## Zymomonas mobilis Metalloprotease (ZMO1341)

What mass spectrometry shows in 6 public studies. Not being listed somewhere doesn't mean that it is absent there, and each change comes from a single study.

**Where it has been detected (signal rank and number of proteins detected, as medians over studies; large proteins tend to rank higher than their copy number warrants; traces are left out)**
* cultured cells [no. 840 of 1500 (6 studies, 730 to 1000)]

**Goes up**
* aerobic vs anaerobic growth, rich medium, growth phase, in Zymomonas mobilis ZM4 cells grown in rich medium with glucose: 2.2× (n=3)
* aerobic vs anaerobic growth, rich medium, stationary phase, in Zymomonas mobilis ZM4 cells grown in rich medium with glucose: 2.3× (n=3)
* 6 h vs first sample during ammonium-limited shift to N2 fixation, in anaerobic minimal-medium cultures of Zymomonas mobilis ZM4 grown on glucose: 2× (n=3)
* 0.3 M ethanol vs untreated minimal medium, in Zymomonas mobilis ZM4 cultures grown anaerobically: 1.6× (n=3)
* 0.6 M ethanol vs untreated minimal medium, in Zymomonas mobilis ZM4 cultures grown anaerobically: 1.5× (n=3)
* 0.15 M isobutanol vs untreated minimal medium, in Zymomonas mobilis ZM4 cultures grown anaerobically: 1.6× (n=4)

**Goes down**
* cellobiose-adapted growth vs glucose growth, in extracellular fraction (culture supernatant) of Zymomonas mobilis ZM4 expressing Caulobacter crescentus glycosyl hydrolase GH3: 1.9× (n=3)
* 50% hydrolysate vs minimal medium, in Zymomonas mobilis ZM4 cultures grown anaerobically: 1.7× (n=3)